# Solanum lycopersicum A0A3Q7J3Q6 Proteasome subunit alpha type

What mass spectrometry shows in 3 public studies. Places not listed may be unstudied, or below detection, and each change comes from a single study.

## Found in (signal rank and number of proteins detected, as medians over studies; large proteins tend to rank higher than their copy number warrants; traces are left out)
* leaf [#500 of 2100 (1 study)]
* stamen [#810 of 2100 (1 study)]

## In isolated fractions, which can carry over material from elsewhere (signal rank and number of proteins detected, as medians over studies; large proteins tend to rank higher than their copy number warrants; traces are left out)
* phloem exudate [#210 of 1900 (1 study)]